# Proteome of human KG-1a acute myeloid leukemia cells [1-271 of 5974]

KG-1a is a less differentiated subline of KG-1, a human acute myeloid leukemia cell line, and is used as a model of primitive CD34-positive leukemic cells. Whole-cell lysates of cultured cells were measured by label-free mass spectrometry alongside other leukemia lines.

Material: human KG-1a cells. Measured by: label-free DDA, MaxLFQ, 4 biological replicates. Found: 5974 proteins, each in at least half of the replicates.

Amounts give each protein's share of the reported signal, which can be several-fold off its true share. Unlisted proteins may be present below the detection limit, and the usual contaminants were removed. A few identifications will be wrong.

1. ACTG1 – Actin, cytoplasmic 2 — 15000 ppm
2. GAPDH – Glyceraldehyde-3-phosphate dehydrogenase — 11000 ppm
3. EEF1A1/EEF1A1P5 – Elongation factor 1-alpha 1 — 11000 ppm
4. HSP90AB1 – Heat shock protein HSP 90-beta — 10000 ppm
5. H2BC4/H2BC12/H2BC12L/… – Histone H2B type 1-C/E/F/G/I — 9700 ppm
6. ENO1 – Alpha-enolase — 9300 ppm
7. EEF2 – Elongation factor 2 — 9200 ppm
8. HSPA8 – Heat shock cognate 71 kDa protein — 9200 ppm
9. H2AC18/H2AC20 – Histone H2A type 2-A — 9100 ppm
10. PRDX1 – Peroxiredoxin-1 — 9100 ppm
11. TUBA1B – Tubulin alpha-1B chain — 7400 ppm
12. NCL – Nucleolin — 7300 ppm
13. TUBB – Tubulin beta chain — 6800 ppm
14. HSPD1 – 60 kDa heat shock protein, mitochondrial — 6800 ppm
15. HNRNPA2B1 – Heterogeneous nuclear ribonucleoproteins A2/B1 — 6000 ppm
16. MYH9 – Myosin-9 — 5600 ppm
17. ALDOA – Fructose-bisphosphate aldolase A — 5600 ppm
18. NPM1 – Nucleophosmin — 5600 ppm
19. CALR – Calreticulin — 5400 ppm
20. CFL1 – Cofilin-1 — 5100 ppm
21. H4C1 – Histone H4 — 5100 ppm
22. PGK1 – Phosphoglycerate kinase 1 — 4900 ppm
23. PRKDC – DNA-dependent protein kinase catalytic subunit — 4500 ppm
24. H1-2 – Histone H1.2 — 4500 ppm
25. LCP1 – Plastin-2 — 4300 ppm
26. HSP90AA1 – Heat shock protein HSP 90-alpha — 4300 ppm
27. HNRNPK – Heterogeneous nuclear ribonucleoprotein K — 4200 ppm
28. PPIA – Peptidyl-prolyl cis-trans isomerase A — 4100 ppm
29. LDHA – L-lactate dehydrogenase A chain — 4000 ppm
30. MSN – Moesin — 3900 ppm
31. HSPA5 – Endoplasmic reticulum chaperone BiP — 3800 ppm
32. ACTN4 – Alpha-actinin-4 — 3700 ppm
33. FASN – Fatty acid synthase — 3300 ppm
34. TPM3 – Tropomyosin alpha-3 chain — 3300 ppm
35. PKM – Pyruvate kinase PKM — 3200 ppm
36. MTHFD1 – C-1-tetrahydrofolate synthase, cytoplasmic — 3200 ppm
37. HSP90B1 – Endoplasmin — 3100 ppm
38. HNRNPU – Heterogeneous nuclear ribonucleoprotein U — 3100 ppm
39. FABP5 – Fatty acid-binding protein 5 — 3000 ppm
40. STIP1 – Stress-induced-phosphoprotein 1 — 3000 ppm
41. TPI1 – Triosephosphate isomerase — 3000 ppm
42. TLN1 – Talin-1 — 2900 ppm
43. EEF1G – Elongation factor 1-gamma — 2800 ppm
44. PDIA3 – Protein disulfide-isomerase A3 — 2700 ppm
45. HNRNPA1 – Heterogeneous nuclear ribonucleoprotein A1 — 2700 ppm
46. CLTC – Clathrin heavy chain 1 — 2700 ppm
47. GPI – Glucose-6-phosphate isomerase — 2600 ppm
48. HNRNPM – Heterogeneous nuclear ribonucleoprotein M — 2600 ppm
49. YWHAZ – 14-3-3 protein zeta/delta — 2400 ppm
50. CORO1A – Coronin-1A — 2400 ppm
51. FLNA – Filamin-A — 2400 ppm
52. ANXA1 – Annexin A1 — 2300 ppm
53. LRPPRC – Leucine-rich PPR motif-containing protein, mitochondrial — 2300 ppm
54. H3C15 – Histone H3.2 — 2300 ppm
55. HNRNPL – Heterogeneous nuclear ribonucleoprotein L — 2300 ppm
56. TKT – Transketolase — 2300 ppm
57. GSTP1 – Glutathione S-transferase P — 2200 ppm
58. HNRNPC – Heterogeneous nuclear ribonucleoproteins C1/C2 — 2200 ppm
59. VCP – Transitional endoplasmic reticulum ATPase — 2200 ppm
60. H1-5 – Histone H1.5 — 2200 ppm
61. GANAB – Neutral alpha-glucosidase AB — 2100 ppm
62. STAT1 – Signal transducer and activator of transcription 1-alpha/beta — 2100 ppm
63. PTMA – Prothymosin alpha — 2100 ppm
64. HNRNPH1 – Heterogeneous nuclear ribonucleoprotein H — 2000 ppm
65. PTBP1 – Polypyrimidine tract-binding protein 1 — 2000 ppm
66. EEF1D – Elongation factor 1-delta — 2000 ppm
67. RPS27A – Ubiquitin-ribosomal protein eS31 fusion protein — 1900 ppm
68. DHX9 – ATP-dependent RNA helicase A — 1900 ppm
69. P4HB – Protein disulfide-isomerase — 1900 ppm
70. XRCC6 – X-ray repair cross-complementing protein 6 — 1900 ppm
71. FKBP4 – Peptidyl-prolyl cis-trans isomerase FKBP4 — 1900 ppm
72. CANX – Calnexin — 1800 ppm
73. PARP1 – Poly [ADP-ribose] polymerase 1 — 1800 ppm
74. TPM4 – Tropomyosin alpha-4 chain — 1800 ppm
75. SLC25A6 – ADP/ATP translocase 3 — 1800 ppm
76. KPNB1 – Importin subunit beta-1 — 1800 ppm
77. XRCC5 – X-ray repair cross-complementing protein 5 — 1800 ppm
78. LDHB – L-lactate dehydrogenase B chain — 1800 ppm
79. SPTAN1 – Spectrin alpha chain, non-erythrocytic 1 — 1800 ppm
80. ILF3 – Interleukin enhancer-binding factor 3 — 1800 ppm
81. DYNC1H1 – Cytoplasmic dynein 1 heavy chain 1 — 1700 ppm
82. CCT8 – T-complex protein 1 subunit theta — 1700 ppm
83. UBA1 – Ubiquitin-like modifier-activating enzyme 1 — 1700 ppm
84. HSPA9 – Stress-70 protein, mitochondrial — 1700 ppm
85. TMSB4X – Thymosin beta-4 — 1700 ppm
86. NUMA1 – Nuclear mitotic apparatus protein 1 — 1700 ppm
87. RAN – GTP-binding nuclear protein Ran — 1700 ppm
88. SOD1 – Superoxide dismutase [Cu-Zn] — 1700 ppm
89. SET – Protein SET — 1700 ppm
90. HNRNPA3 – Heterogeneous nuclear ribonucleoprotein A3 — 1700 ppm
91. NME2 – Nucleoside diphosphate kinase B — 1700 ppm
92. RPL3 – Large ribosomal subunit protein uL3 — 1700 ppm
93. PEBP1 – Phosphatidylethanolamine-binding protein 1 — 1600 ppm
94. LGALS1 – Galectin-1 — 1600 ppm
95. CCT2 – T-complex protein 1 subunit beta — 1600 ppm
96. RPS4X – Small ribosomal subunit protein eS4, X isoform — 1600 ppm
97. RPS3A – Small ribosomal subunit protein eS1 — 1600 ppm
98. CALM1 – Calmodulin — 1600 ppm
99. RBBP4 – Histone-binding protein RBBP4 — 1600 ppm
100. DDX5 – Probable ATP-dependent RNA helicase DDX5 — 1600 ppm
101. PABPC1 – Polyadenylate-binding protein 1 — 1600 ppm
102. RPL4 – Large ribosomal subunit protein uL4 — 1600 ppm
103. ATP5F1A – ATP synthase F(1) complex subunit alpha, mitochondrial — 1600 ppm
104. ATP5F1B – ATP synthase F(1) complex subunit beta, mitochondrial — 1600 ppm
105. SFPQ – Splicing factor, proline- and glutamine-rich — 1600 ppm
106. SPTBN1 – Spectrin beta chain, non-erythrocytic 1 — 1600 ppm
107. FSCN1 – Fascin — 1600 ppm
108. SERBP1 – SERPINE1 mRNA-binding protein 1 — 1500 ppm
109. MDH2 – Malate dehydrogenase, mitochondrial — 1500 ppm
110. RPN1 – Dolichyl-diphosphooligosaccharide--protein glycosyltransferase subunit 1 — 1500 ppm
111. TAGLN2 – Transgelin-2 — 1500 ppm
112. TPT1 – Translationally-controlled tumor protein — 1500 ppm
113. HNRNPR – Heterogeneous nuclear ribonucleoprotein R — 1500 ppm
114. PFN1 – Profilin-1 — 1500 ppm
115. YWHAE – 14-3-3 protein epsilon — 1500 ppm
116. RPS3 – Small ribosomal subunit protein uS3 — 1500 ppm
117. TRIM28 – Transcription intermediary factor 1-beta — 1500 ppm
118. NASP – Nuclear autoantigenic sperm protein — 1500 ppm
119. CCT3 – T-complex protein 1 subunit gamma — 1500 ppm
120. PGAM1 – Phosphoglycerate mutase 1 — 1500 ppm
121. FERMT3 – Fermitin family homolog 3 — 1500 ppm
122. STMN1 – Stathmin — 1400 ppm
123. EIF4A1 – Eukaryotic initiation factor 4A-I — 1400 ppm
124. PARK7 – Parkinson disease protein 7 — 1400 ppm
125. EEF1B2 – Elongation factor 1-beta — 1400 ppm
126. KHSRP – Far upstream element-binding protein 2 — 1400 ppm
127. PCBP1 – Poly(rC)-binding protein 1 — 1400 ppm
128. CCT5 – T-complex protein 1 subunit epsilon — 1400 ppm
129. CLIC1 – Chloride intracellular channel protein 1 — 1400 ppm
130. LMNB1 – Lamin-B1 — 1400 ppm
131. RPL7 – Large ribosomal subunit protein uL30 — 1300 ppm
132. CCT4 – T-complex protein 1 subunit delta — 1300 ppm
133. CCT6A – T-complex protein 1 subunit zeta — 1300 ppm
134. HNRNPD – Heterogeneous nuclear ribonucleoprotein D0 — 1300 ppm
135. TCP1 – T-complex protein 1 subunit alpha — 1300 ppm
136. PRDX6 – Peroxiredoxin-6 — 1300 ppm
137. IMPDH2 – Inosine-5'-monophosphate dehydrogenase 2 — 1300 ppm
138. RACK1 – Small ribosomal subunit protein RACK1 — 1300 ppm
139. RPL7A – Large ribosomal subunit protein eL8 — 1300 ppm
140. SYNCRIP – Heterogeneous nuclear ribonucleoprotein Q — 1300 ppm
141. IPO5 – Importin-5 — 1300 ppm
142. RPLP2 – Large ribosomal subunit protein P2 — 1300 ppm
143. MATR3 – Matrin-3 — 1300 ppm
144. RPL6 – Large ribosomal subunit protein eL6 — 1200 ppm
145. TXN – Thioredoxin — 1200 ppm
146. TUBB4B – Tubulin beta-4B chain — 1200 ppm
147. MCM3 – DNA replication licensing factor MCM3 — 1200 ppm
148. RPS2 – Small ribosomal subunit protein uS5 — 1200 ppm
149. ARHGDIB – Rho GDP-dissociation inhibitor 2 — 1200 ppm
150. RPL12 – Large ribosomal subunit protein uL11 — 1200 ppm
151. ATIC – Bifunctional purine biosynthesis protein ATIC — 1200 ppm
152. PSME1 – Proteasome activator complex subunit 1 — 1200 ppm
153. PCNA – Proliferating cell nuclear antigen — 1200 ppm
154. RPLP0/RPLP0P6 – Large ribosomal subunit protein uL10 — 1200 ppm
155. PDIA6 – Protein disulfide-isomerase A6 — 1200 ppm
156. DDX39B – Spliceosome RNA helicase DDX39B — 1200 ppm
157. ANP32A – Acidic leucine-rich nuclear phosphoprotein 32 family member A — 1200 ppm
158. RPL10A – Large ribosomal subunit protein uL1 — 1200 ppm
159. PRKCSH – Glucosidase 2 subunit beta — 1200 ppm
160. CCT7 – T-complex protein 1 subunit eta — 1100 ppm
161. RPSA – Small ribosomal subunit protein uS2 — 1100 ppm
162. MCM6 – DNA replication licensing factor MCM6 — 1100 ppm
163. EIF5A/EIF5AL1 – Eukaryotic translation initiation factor 5A-1 — 1100 ppm
164. PAICS – Bifunctional phosphoribosylaminoimidazole carboxylase/phosphoribosylaminoimidazole succinocarboxamide synthetase — 1100 ppm
165. H2AC11/H2AC14/H2AC12/… – Histone H2A type 1 — 1100 ppm
166. GDI2 – Rab GDP dissociation inhibitor beta — 1100 ppm
167. MOB4 – MOB-like protein phocein — 1100 ppm
168. RPL8 – Large ribosomal subunit protein uL2 — 1100 ppm
169. SH3BGRL3 – SH3 domain-binding glutamic acid-rich-like protein 3 — 1100 ppm
170. CSE1L – Exportin-2 — 1100 ppm
171. EPRS1 – Bifunctional glutamate/proline--tRNA ligase — 1100 ppm
172. YBX1 – Y-box-binding protein 1 — 1100 ppm
173. PGD – 6-phosphogluconate dehydrogenase, decarboxylating — 1100 ppm
174. PHB1 – Prohibitin 1 — 1100 ppm
175. RPL17 – Large ribosomal subunit protein uL22 — 1100 ppm
176. RPL5 – Large ribosomal subunit protein uL18 — 1100 ppm
177. SF3B1 – Splicing factor 3B subunit 1 — 1000 ppm
178. MCM4 – DNA replication licensing factor MCM4 — 1000 ppm
179. DDX17 – Probable ATP-dependent RNA helicase DDX17 — 1000 ppm
180. FEN1 – Flap endonuclease 1 — 1000 ppm
181. NONO – Non-POU domain-containing octamer-binding protein — 1000 ppm
182. BANF1 – Barrier-to-autointegration factor — 1000 ppm
183. PPA1 – Inorganic pyrophosphatase — 990 ppm
184. PPP2R1A – Serine/threonine-protein phosphatase 2A 65 kDa regulatory subunit A alpha isoform — 990 ppm
185. HMGB1/HMGB1P1 – High mobility group protein B1 — 990 ppm
186. RPS5 – Small ribosomal subunit protein uS7 — 990 ppm
187. TUFM – Elongation factor Tu, mitochondrial — 970 ppm
188. RPS19 – Small ribosomal subunit protein eS19 — 970 ppm
189. NAP1L1 – Nucleosome assembly protein 1-like 1 — 960 ppm
190. SNRNP200 – U5 small nuclear ribonucleoprotein 200 kDa helicase — 960 ppm
191. DUT – Deoxyuridine 5'-triphosphate nucleotidohydrolase, mitochondrial — 960 ppm
192. EIF3A – Eukaryotic translation initiation factor 3 subunit A — 960 ppm
193. MIF – Macrophage migration inhibitory factor — 960 ppm
194. AARS1 – Alanine--tRNA ligase, cytoplasmic — 950 ppm
195. RPL11 – Large ribosomal subunit protein uL5 — 950 ppm
196. ATP1A1 – Sodium/potassium-transporting ATPase subunit alpha-1 — 940 ppm
197. SERPINB1 – Leukocyte elastase inhibitor — 940 ppm
198. YWHAB – 14-3-3 protein beta/alpha — 940 ppm
199. DDX21 – Nucleolar RNA helicase 2 — 920 ppm
200. SSB – Lupus La protein — 920 ppm
201. HYOU1 – Hypoxia up-regulated protein 1 — 920 ppm
202. RPL15 – Large ribosomal subunit protein eL15 — 920 ppm
203. ACLY – ATP-citrate synthase — 910 ppm
204. DARS1 – Aspartate--tRNA ligase, cytoplasmic — 910 ppm
205. RBMX – RNA-binding motif protein, X chromosome — 900 ppm
206. CAD – Multifunctional protein CAD — 900 ppm
207. VCL – Vinculin — 900 ppm
208. GCN1 – Stalled ribosome sensor GCN1 — 890 ppm
209. HLA-A – HLA class I histocompatibility antigen, A alpha chain — 890 ppm
210. EIF4G1 – Eukaryotic translation initiation factor 4 gamma 1 — 890 ppm
211. IQGAP1 – Ras GTPase-activating-like protein IQGAP1 — 870 ppm
212. CAPZB – F-actin-capping protein subunit beta — 870 ppm
213. RPS9 – Small ribosomal subunit protein uS4 — 870 ppm
214. MACROH2A1 – Core histone macro-H2A.1 — 860 ppm
215. ARHGDIA – Rho GDP-dissociation inhibitor 1 — 860 ppm
216. MTDH – Protein LYRIC — 850 ppm
217. IQGAP2 – Ras GTPase-activating-like protein IQGAP2 — 840 ppm
218. PSMD2 – 26S proteasome non-ATPase regulatory subunit 2 — 840 ppm
219. ACTC1/ACTA1 – Actin, alpha cardiac muscle 1 — 840 ppm
220. PTPRC – Receptor-type tyrosine-protein phosphatase C — 830 ppm
221. RPL13 – Large ribosomal subunit protein eL13 — 830 ppm
222. GSN – Gelsolin — 830 ppm
223. RPL18 – Large ribosomal subunit protein eL18 — 820 ppm
224. YARS1 – Tyrosine--tRNA ligase, cytoplasmic — 810 ppm
225. MCM2 – DNA replication licensing factor MCM2 — 810 ppm
226. SF3B2 – Splicing factor 3B subunit 2 — 810 ppm
227. H2AZ2/H2AZ1 – Histone H2A.V — 810 ppm
228. ACO2 – Aconitate hydratase, mitochondrial — 800 ppm
229. HNRNPF – Heterogeneous nuclear ribonucleoprotein F — 800 ppm
230. AKR1A1 – Aldo-keto reductase family 1 member A1 — 800 ppm
231. CAND1 – Cullin-associated NEDD8-dissociated protein 1 — 800 ppm
232. HDGF – Hepatoma-derived growth factor — 800 ppm
233. AHCY – Adenosylhomocysteinase — 800 ppm
234. ACTR3 – Actin-related protein 3 — 790 ppm
235. PRDX2 – Peroxiredoxin-2 — 790 ppm
236. DIAPH1 – Protein diaphanous homolog 1 — 790 ppm
237. RPS13 – Small ribosomal subunit protein uS15 — 790 ppm
238. RPS18 – Small ribosomal subunit protein uS13 — 790 ppm
239. MDH1 – Malate dehydrogenase, cytoplasmic — 790 ppm
240. WDR1 – WD repeat-containing protein 1 — 780 ppm
241. CAP1 – Adenylyl cyclase-associated protein 1 — 780 ppm
242. LSP1 – Lymphocyte-specific protein 1 — 780 ppm
243. TPR – Nucleoprotein TPR — 770 ppm
244. DNMT1 – DNA (cytosine-5)-methyltransferase 1 — 770 ppm
245. MYO1G – Unconventional myosin-Ig — 770 ppm
246. HNRNPUL2 – Heterogeneous nuclear ribonucleoprotein U-like protein 2 — 760 ppm
247. RBBP7 – Histone-binding protein RBBP7 — 760 ppm
248. PRPF8 – Pre-mRNA-processing-splicing factor 8 — 760 ppm
249. HNRNPDL – Heterogeneous nuclear ribonucleoprotein D-like — 760 ppm
250. RPL27A – Large ribosomal subunit protein uL15 — 760 ppm
251. DDB1 – DNA damage-binding protein 1 — 740 ppm
252. KTN1 – Kinectin — 740 ppm
253. TALDO1 – Transaldolase — 740 ppm
254. AK2 – Adenylate kinase 2, mitochondrial — 740 ppm
255. RPS12 – Small ribosomal subunit protein eS12 — 740 ppm
256. MCM5 – DNA replication licensing factor MCM5 — 730 ppm
257. SRSF1 – Serine/arginine-rich splicing factor 1 — 730 ppm
258. IARS1 – Isoleucine--tRNA ligase, cytoplasmic — 720 ppm
259. LAP3 – Cytosol aminopeptidase — 720 ppm
260. SF3B3 – Splicing factor 3B subunit 3 — 720 ppm
261. CNBP – CCHC-type zinc finger nucleic acid binding protein — 720 ppm
262. PRPF19 – Pre-mRNA-processing factor 19 — 720 ppm
263. SUPT16H – FACT complex subunit SPT16 — 720 ppm
264. APEX1 – DNA repair nuclease/redox regulator APEX1 — 720 ppm
265. FUBP1 – Far upstream element-binding protein 1 — 710 ppm
266. HNRNPA0 – Heterogeneous nuclear ribonucleoprotein A0 — 710 ppm
267. STAB1 – Stabilin-1 — 710 ppm
268. PA2G4 – Proliferation-associated protein 2G4 — 700 ppm
269. HADHA – Trifunctional enzyme subunit alpha, mitochondrial — 700 ppm
270. RPS7 – Small ribosomal subunit protein eS7 — 700 ppm
271. UPF1 – Regulator of nonsense transcripts 1 — 700 ppm

As in an immature blast, the top of the list consists of housekeeping proteins without myeloperoxidase. Peroxiredoxin-1 and the leukocyte protein coronin-1A are among the abundant proteins.